**Danio rerio C-type mannose receptor 2 (mrc2) [A0A286YBI9]**

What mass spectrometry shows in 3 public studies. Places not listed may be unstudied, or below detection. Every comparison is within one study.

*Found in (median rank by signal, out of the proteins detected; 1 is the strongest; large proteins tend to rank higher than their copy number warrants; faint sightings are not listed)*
embryo; rank 3200 of 7700 (1 study)
larval trunk; rank 3400 of 6800 (1 study)
PAC2 cells; rank 4300 of 6400 (1 study)

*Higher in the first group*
day 14 (stationary phase) vs day 8 (exponential phase), in zebrafish PAC2 embryonic cell line cultured cells: 2.9× (n=4)
day 28 (late stationary phase) vs day 4 (early exponential phase), in zebrafish PAC2 embryonic cell line cultured cells: 4.3× (n=3)
day 18 (early stationary phase) vs day 7 (mid-exponential phase), in zebrafish PAC2 embryonic cell line cultured cells: 2.3× (n=3)